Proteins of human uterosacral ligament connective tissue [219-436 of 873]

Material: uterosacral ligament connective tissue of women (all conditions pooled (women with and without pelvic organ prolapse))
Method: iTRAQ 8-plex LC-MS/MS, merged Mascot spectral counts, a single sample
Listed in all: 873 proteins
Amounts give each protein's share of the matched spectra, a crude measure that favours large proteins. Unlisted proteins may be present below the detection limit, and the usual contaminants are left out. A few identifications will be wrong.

219. Olfactomedin-like protein 3 (OLFML3) [Q9NRN5] [800 ppm]
220. KN motif and ankyrin repeat domain-containing protein 2 (KANK2) [Q63ZY3] [800 ppm]
221. Rab GDP dissociation inhibitor beta (GDI2) [P50395] [800 ppm]
222. Serum amyloid P-component (APCS) [P02743] [800 ppm]
223. T-complex protein 1 subunit theta (CCT8) [P50990] [800 ppm]
224. Superoxide dismutase [Cu-Zn] (SOD1) [P00441] [800 ppm]
225. Prohibitin 1 (PHB1) [P35232] [800 ppm]
226. Serine/threonine-protein phosphatase 2A 65 kDa regulatory subunit A alpha isoform (PPP2R1A) [P30153] [800 ppm]
227. Serpin H1 (SERPINH1) [P50454] [800 ppm]
228. T-complex protein 1 subunit beta (CCT2) [P78371] [750 ppm]
229. Integrin alpha-1 (ITGA1) [P56199] [750 ppm]
230. Methanethiol oxidase (SELENBP1) [Q13228] [750 ppm]
231. Complement component C9 (C9) [P02748] [750 ppm]
232. Serine/threonine-protein phosphatase PP1-beta catalytic subunit (PPP1CB) [P62140] [750 ppm]
233. Aldehyde dehydrogenase 1A1 (ALDH1A1) [P00352] [750 ppm]
234. prohibitin 2 (ENSP00000382362.3) [750 ppm]
235. EH domain-containing protein 1 (EHD1) [Q9H4M9] [750 ppm]
236. Alpha-parvin (PARVA) [Q9NVD7] [750 ppm]
237. Apolipoprotein A-II (APOA2) [P02652] [700 ppm]
238. immunoglobulin heavy constant gamma 3 (G3m marker) (ENSP00000374993.2) [700 ppm]
239. Septin-2 (SEPTIN2) [Q15019] [700 ppm]
240. Cell surface glycoprotein MUC18 (MCAM) [P43121] [700 ppm]
241. Chymase (CMA1) [P23946] [700 ppm]
242. Beta-2-glycoprotein 1 (APOH) [P02749] [700 ppm]
243. Sodium/potassium-transporting ATPase subunit alpha-1 (ATP1A1) [P05023] [700 ppm]
244. Actin-related protein 2/3 complex subunit 2 (ARPC2) [O15144] [700 ppm]
245. Plasma protease C1 inhibitor (SERPING1) [P05155] [700 ppm]
246. L-lactate dehydrogenase B chain (LDHB) [P07195] [700 ppm]
247. Lipoma-preferred partner (LPP) [Q93052] [700 ppm]
248. Coronin-1C (CORO1C) [Q9ULV4] [700 ppm]
249. Protein S100-A11 (S100A11) [P31949] [700 ppm]
250. AP-2 complex subunit alpha-1 (AP2A1) [O95782] [700 ppm]
251. Core histone macro-H2A.1 (MACROH2A1) [O75367] [700 ppm]
252. Dihydropyrimidinase-related protein 2 (DPYSL2) [Q16555] [700 ppm]
253. Plasminogen (PLG) [P00747] [700 ppm]
254. Prothrombin (F2) [P00734] [700 ppm]
255. Ribonuclease inhibitor (RNH1) [P13489] [650 ppm]
256. Vitronectin (VTN) [P04004] [650 ppm]
257. Palladin (PALLD) [Q8WX93] [650 ppm]
258. Sarcoplasmic/endoplasmic reticulum calcium ATPase 2 (ATP2A2) [P16615] [650 ppm]
259. Isocitrate dehydrogenase [NADP] cytoplasmic (IDH1) [O75874] [650 ppm]
260. Basal cell adhesion molecule (BCAM) [P50895] [650 ppm]
261. Quinone oxidoreductase (CRYZ) [Q08257] [650 ppm]
262. EGF-containing fibulin-like extracellular matrix protein 1 (EFEMP1) [Q12805] [650 ppm]
263. Peripherin (PRPH) [P41219] [650 ppm]
264. Glucose-6-phosphate isomerase (GPI) [P06744] [650 ppm]
265. Leiomodin-1 (LMOD1) [P29536] [650 ppm]
266. Immunoglobulin lambda-like polypeptide 5 (IGLL5) [B9A064] [650 ppm]
267. Aspartyl/asparaginyl beta-hydroxylase (ASPH) [Q12797] [650 ppm]
268. Prenylcysteine oxidase 1 (PCYOX1) [Q9UHG3] [650 ppm]
269. adaptor related protein complex 2 beta 1 subunit (ENSP00000478115.1) [650 ppm]
270. Histone H3.3 (H3-3A) [P84243] [650 ppm]
271. Glutamate dehydrogenase 1, mitochondrial (GLUD1) [P00367] [650 ppm]
272. Histone H1.0 (H1-0) [P07305] [650 ppm]
273. Large ribosomal subunit protein P2 (RPLP2) [P05387] [600 ppm]
274. Nucleophosmin (NPM1) [P06748] [600 ppm]
275. Small ribosomal subunit protein uS9 (RPS16) [P62249] [600 ppm]
276. Superoxide dismutase [Mn], mitochondrial (SOD2) [P04179] [600 ppm]
277. Protein AMBP (AMBP) [P02760] [600 ppm]
278. Amine oxidase [flavin-containing] A (MAOA) [P21397] [600 ppm]
279. Talin-2 (TLN2) [Q9Y4G6] [600 ppm]
280. Stomatin (STOM) [P27105] [600 ppm]
281. Thrombospondin-1 (THBS1) [P07996] [600 ppm]
282. 14-3-3 protein theta (YWHAQ) [P27348] [600 ppm]
283. Eukaryotic initiation factor 4A-II (EIF4A2) [Q14240] [600 ppm]
284. Neutral alpha-glucosidase AB (GANAB) [Q14697] [600 ppm]
285. Cullin-associated NEDD8-dissociated protein 1 (CAND1) [Q86VP6] [600 ppm]
286. Collagen alpha-1(XV) chain (COL15A1) [P39059] [600 ppm]
287. Staphylococcal nuclease domain-containing protein 1 (SND1) [Q7KZF4] [600 ppm]
288. Calpain-1 catalytic subunit (CAPN1) [P07384] [600 ppm]
289. alpha 2-HS glycoprotein (ENSP00000273784.5) [600 ppm]
290. Prolow-density lipoprotein receptor-related protein 1 (LRP1) [Q07954] [600 ppm]
291. Filamin-B (FLNB) [O75369] [550 ppm]
292. Thioredoxin (TXN) [P10599] [550 ppm]
293. Heparin cofactor 2 (SERPIND1) [P05546] [550 ppm]
294. Large ribosomal subunit protein uL4 (RPL4) [P36578] [550 ppm]
295. Transforming protein RhoA (RHOA) [P61586] [550 ppm]
296. ATP-dependent 6-phosphofructokinase, liver type (PFKL) [P17858] [550 ppm]
297. 14-3-3 protein beta/alpha (YWHAB) [P31946] [550 ppm]
298. Catalase (CAT) [P04040] [550 ppm]
299. Inter-alpha-trypsin inhibitor heavy chain H1 (ITIH1) [P19827] [550 ppm]
300. Putative hydrolase DDAH2 (DDAH2) [O95865] [550 ppm]
301. Guanine nucleotide-binding protein G(i) subunit alpha-2 (GNAI2) [P04899] [550 ppm]
302. Apolipoprotein E (APOE) [P02649] [550 ppm]
303. ER lipid raft associated 2 (ENSP00000276461.5) [550 ppm]
304. Stress-70 protein, mitochondrial (HSPA9) [P38646] [550 ppm]
305. Caveolae-associated protein 3 (CAVIN3) [Q969G5] [550 ppm]
306. LIM and senescent cell antigen-like-containing domain protein 2 (LIMS2) [Q7Z4I7] [550 ppm]
307. Unconventional myosin-Ib (MYO1B) [O43795] [550 ppm]
308. Cytochrome b-c1 complex subunit 2, mitochondrial (UQCRC2) [P22695] [550 ppm]
309. Septin-11 (SEPTIN11) [Q9NVA2] [550 ppm]
310. Small ribosomal subunit protein uS11 (RPS14) [P62263] [550 ppm]
311. Liver carboxylesterase 1 (CES1) [P23141] [550 ppm]
312. Protein S100-A10 (S100A10) [P60903] [500 ppm]
313. Protein S100-B (S100B) [P04271] [500 ppm]
314. F-actin-capping protein subunit beta (CAPZB) [P47756] [500 ppm]
315. Tubulin alpha-1B chain (TUBA1B) [P68363] [500 ppm]
316. Glutathione S-transferase Mu 3 (GSTM3) [P21266] [500 ppm]
317. CD9 antigen (CD9) [P21926] [500 ppm]
318. Hemoglobin subunit gamma-2 (HBG2) [P69892] [500 ppm]
319. Kallistatin (SERPINA4) [P29622] [500 ppm]
320. Large ribosomal subunit protein uL10 (RPLP0) [P05388] [500 ppm]
321. Ras suppressor protein 1 (RSU1) [Q15404] [500 ppm]
322. Glutathione S-transferase omega-1 (GSTO1) [P78417] [500 ppm]
323. X-ray repair cross-complementing protein 5 (XRCC5) [P13010] [500 ppm]
324. Large ribosomal subunit protein uL14 (RPL23) [P62829] [500 ppm]
325. Glucosidase 2 subunit beta (PRKCSH) [P14314] [500 ppm]
326. Sorcin (SRI) [P30626] [500 ppm]
327. Band 4.1-like protein 2 (EPB41L2) [O43491] [500 ppm]
328. Annexin A11 (ANXA11) [P50995] [500 ppm]
329. Plastin-2 (LCP1) [P13796] [500 ppm]
330. Ankyrin-1 (ANK1) [P16157] [500 ppm]
331. Smoothelin (SMTN) [P53814] [500 ppm]
332. Major vault protein (MVP) [Q14764] [500 ppm]
333. inner membrane mitochondrial protein (ENSP00000387227.2) [500 ppm]
334. Heterochromatin protein 1-binding protein 3 (HP1BP3) [Q5SSJ5] [500 ppm]
335. Transmembrane protein 43 (TMEM43) [Q9BTV4] [500 ppm]
336. 6-phosphogluconate dehydrogenase, decarboxylating (PGD) [P52209] [500 ppm]
337. Tropomodulin-1 (TMOD1) [P28289] [500 ppm]
338. Lactadherin (MFGE8) [Q08431] [450 ppm]
339. Dolichyl-diphosphooligosaccharide--protein glycosyltransferase subunit 2 (RPN2) [P04844] [450 ppm]
340. Cadherin-13 (CDH13) [P55290] [450 ppm]
341. 5'-nucleotidase (NT5E) [P21589] [450 ppm]
342. Transthyretin (TTR) [P02766] [450 ppm]
343. Large ribosomal subunit protein eL20 (RPL18A) [Q02543] [450 ppm]
344. 14-3-3 protein gamma (YWHAG) [P61981] [450 ppm]
345. Nestin (NES) [P48681] [450 ppm]
346. T-complex protein 1 subunit gamma (CCT3) [P49368] [450 ppm]
347. Angiotensinogen (AGT) [P01019] [450 ppm]
348. Elongation factor 1-gamma (EEF1G) [P26641] [450 ppm]
349. Calreticulin (CALR) [P27797] [450 ppm]
350. Hydroxyacyl-coenzyme A dehydrogenase, mitochondrial (HADH) [Q16836] [450 ppm]
351. Succinate dehydrogenase [ubiquinone] flavoprotein subunit, mitochondrial (SDHA) [P31040] [450 ppm]
352. Epoxide hydrolase 1 (EPHX1) [P07099] [450 ppm]
353. Glutathione S-transferase P (GSTP1) [P09211] [450 ppm]
354. Nucleolin (NCL) [P19338] [450 ppm]
355. Elongation factor Tu, mitochondrial (TUFM) [P49411] [450 ppm]
356. Cytoskeleton-associated protein 4 (CKAP4) [Q07065] [450 ppm]
357. Complement component C7 (C7) [P10643] [450 ppm]
358. Acetyl-CoA acetyltransferase, mitochondrial (ACAT1) [P24752] [450 ppm]
359. Calnexin (CANX) [P27824] [450 ppm]
360. NADH-ubiquinone oxidoreductase 75 kDa subunit, mitochondrial (NDUFS1) [P28331] [450 ppm]
361. Glycogen phosphorylase, liver form (PYGL) [P06737] [450 ppm]
362. Carbonic anhydrase 2 (CA2) [P00918] [450 ppm]
363. ribosomal protein S7 (ENSP00000339095.4) [450 ppm]
364. Reticulon-4 (RTN4) [Q9NQC3] [450 ppm]
365. Unconventional myosin-Id (MYO1D) [O94832] [450 ppm]
366. Cytoplasmic FMR1-interacting protein 1 (CYFIP1) [Q7L576] [450 ppm]
367. Atlastin-3 (ATL3) [Q6DD88] [450 ppm]
368. Desmoplakin (DSP) [P15924] [450 ppm]
369. Small ribosomal subunit protein eS1 (RPS3A) [P61247] [450 ppm]
370. Collagen alpha-2(V) chain (COL5A2) [P05997] [450 ppm]
371. Heat shock protein HSP 90-beta (HSP90AB1) [P08238] [450 ppm]
372. Methyl-CpG-binding protein 2 (MECP2) [P51608] [450 ppm]
373. Methylmalonate-semialdehyde/malonate-semialdehyde dehydrogenase [acylating], mitochondrial (ALDH6A1) [Q02252] [450 ppm]
374. Collagen alpha-2(IV) chain (COL4A2) [P08572] [450 ppm]
375. Calmodulin-2 (CALM2) [P0DP24] [450 ppm]
376. ADP-ribosylation factor 3 (ARF3) [P61204] [450 ppm]
377. Procollagen C-endopeptidase enhancer 1 (PCOLCE) [Q15113] [450 ppm]
378. Heat shock 70 kDa protein 12A (HSPA12A) [O43301] [450 ppm]
379. Small ribosomal subunit protein eS4, X isoform (RPS4X) [P62701] [450 ppm]
380. Heterogeneous nuclear ribonucleoprotein K (HNRNPK) [P61978] [450 ppm]
381. Alpha-1-acid glycoprotein 2 (ORM2) [P19652] [400 ppm]
382. Aspartate aminotransferase, mitochondrial (GOT2) [P00505] [400 ppm]
383. Cathepsin D (CTSD) [P07339] [400 ppm]
384. Ras-related protein R-Ras (RRAS) [P10301] [400 ppm]
385. Phosphatidylethanolamine-binding protein 1 (PEBP1) [P30086] [400 ppm]
386. Guanine nucleotide-binding protein G(s) subunit alpha isoforms short (GNAS) [P63092] [400 ppm]
387. Protein disulfide-isomerase A6 (PDIA6) [Q15084] [400 ppm]
388. Small ribosomal subunit protein uS2 (RPSA) [P08865] [400 ppm]
389. Heterogeneous nuclear ribonucleoproteins A2/B1 (HNRNPA2B1) [P22626] [400 ppm]
390. Glutathione hydrolase 5 proenzyme (GGT5) [P36269] [400 ppm]
391. Immunoglobulin heavy variable 3-7 (IGHV3-7) [P01780] [400 ppm]
392. Cell division control protein 42 homolog (CDC42) [P60953] [400 ppm]
393. ATP-dependent 6-phosphofructokinase, muscle type (PFKM) [P08237] [400 ppm]
394. Calponin-3 (CNN3) [Q15417] [400 ppm]
395. kininogen 1 (ENSP00000265023.4) [400 ppm]
396. Integrin alpha-5 (ITGA5) [P08648] [400 ppm]
397. Junction plakoglobin (JUP) [P14923] [400 ppm]
398. Trifunctional enzyme subunit beta, mitochondrial (HADHB) [P55084] [400 ppm]
399. Beta-2-syntrophin (SNTB2) [Q13425] [400 ppm]
400. C4b-binding protein alpha chain (C4BPA) [P04003] [400 ppm]
401. receptor for activated C kinase 1 (ENSP00000422768.1) [400 ppm]
402. Copine-3 (CPNE3) [O75131] [400 ppm]
403. Small ribosomal subunit protein uS8 (RPS15A) [P62244] [400 ppm]
404. Thy-1 membrane glycoprotein (THY1) [P04216] [400 ppm]
405. UTP--glucose-1-phosphate uridylyltransferase (UGP2) [Q16851] [400 ppm]
406. Transaldolase (TALDO1) [P37837] [400 ppm]
407. Heterogeneous nuclear ribonucleoprotein D0 (HNRNPD) [Q14103] [400 ppm]
408. F-actin-capping protein subunit alpha-1 (CAPZA1) [P52907] [400 ppm]
409. Chloride intracellular channel protein 4 (CLIC4) [Q9Y696] [400 ppm]
410. Collagen alpha-1(V) chain (COL5A1) [P20908] [400 ppm]
411. Rho GTPase-activating protein 1 (ARHGAP1) [Q07960] [400 ppm]
412. BTB/POZ domain-containing protein KCTD12 (KCTD12) [Q96CX2] [400 ppm]
413. Chloride intracellular channel protein 1 (CLIC1) [O00299] [400 ppm]
414. Phosphoglycerate mutase 1 (PGAM1) [P18669] [400 ppm]
415. ATP synthase F(1) complex subunit gamma, mitochondrial (ATP5F1C) [P36542] [400 ppm]
416. Microtubule-associated protein 1B (MAP1B) [P46821] [400 ppm]
417. NADH-cytochrome b5 reductase 3 (CYB5R3) [P00387] [400 ppm]
418. Hsc70-interacting protein (ST13) [P50502] [400 ppm]
419. Cathepsin G (CTSG) [P08311] [400 ppm]
420. DNA repair nuclease/redox regulator APEX1 (APEX1) [P27695] [400 ppm]
421. Alpha-1B-glycoprotein (A1BG) [P04217] [400 ppm]
422. CD44 antigen (CD44) [P16070] [400 ppm]
423. Peroxiredoxin-5, mitochondrial (PRDX5) [P30044] [400 ppm]
424. fibulin 5 (ENSP00000267620.10) [400 ppm]
425. Cornulin (CRNN) [Q9UBG3] [400 ppm]
426. T-complex protein 1 subunit epsilon (CCT5) [P48643] [400 ppm]
427. Thioredoxin-dependent peroxide reductase, mitochondrial (PRDX3) [P30048] [350 ppm]
428. ADP/ATP translocase 3 (SLC25A6) [P12236] [350 ppm]
429. ADP-ribosylation factor 4 (ARF4) [P18085] [350 ppm]
430. Macrophage-capping protein (CAPG) [P40121] [350 ppm]
431. Inter-alpha-trypsin inhibitor heavy chain H4 (ITIH4) [Q14624] [350 ppm]
432. T-complex protein 1 subunit zeta (CCT6A) [P40227] [350 ppm]
433. Large ribosomal subunit protein eL22 (RPL22) [P35268] [350 ppm]
434. ATP synthase peripheral stalk subunit d, mitochondrial (ATP5PD) [O75947] [350 ppm]
435. Septin-9 (SEPTIN9) [Q9UHD8] [350 ppm]
436. Alpha-aminoadipic semialdehyde dehydrogenase (ALDH7A1) [P49419] [350 ppm]